== Aldh7A1, aldehyde dehydrogenase (NAD(+)) in Drosophila melanogaster ==

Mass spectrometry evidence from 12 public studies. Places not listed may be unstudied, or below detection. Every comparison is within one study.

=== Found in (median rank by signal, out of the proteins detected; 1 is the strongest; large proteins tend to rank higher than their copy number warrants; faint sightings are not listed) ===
* head: #430 of 5300 (3 studies, 400 to 950)
* prepupa: #540 of 6900 (1 study)
* larva: #500 of 5100 (2 studies, 340 to 670)
* whole body: #520 of 4300 (2 studies, 480 to 570)
* flight muscle: #450 of 2200 (1 study)
* S2 cells (Drosophila melanogaster with Cricket paralysis virus): #470 of 1400 (1 study)
* S2 cells: #480 of 1400 (1 study)
* midgut: #620 of 1900 (2 studies, 340 to 900)
* testis: #2200 of 5700 (1 study)

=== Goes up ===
* P. entomophila infection (6 h) vs uninfected, in dissected guts of adult male Drosophila melanogaster: 2.3× (n=5)
* P. entomophila infection (16 h) vs uninfected, in dissected guts of adult male Drosophila melanogaster: 2.1× (n=5)
* P. entomophila infection (16 h) vs uninfected, in dissected guts of adult female Drosophila melanogaster: 1.7× (n=5)

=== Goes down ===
* 0 h RPF vs -4 h RPF, in midguts of w1118 Drosophila melanogaster animals: 1.6× (n=4)